# Canis lupus DnaJ heat shock protein family (Hsp40) member A1 (DNAJA1)

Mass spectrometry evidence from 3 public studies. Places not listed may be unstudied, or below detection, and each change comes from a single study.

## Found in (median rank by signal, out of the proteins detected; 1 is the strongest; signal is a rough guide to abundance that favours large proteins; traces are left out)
• endothelial colony-forming cells: rank 1400 of 7200 (1 study)

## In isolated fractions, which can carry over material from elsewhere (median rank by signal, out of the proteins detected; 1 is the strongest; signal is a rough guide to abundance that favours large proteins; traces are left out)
• dog uterine stromal cells, extracellular vesicles: rank 230 of 2200 (1 study)
• duodenum, mucus: rank 840 of 3300 (1 study)
• jejunum, mucus: rank 920 of 3500 (1 study)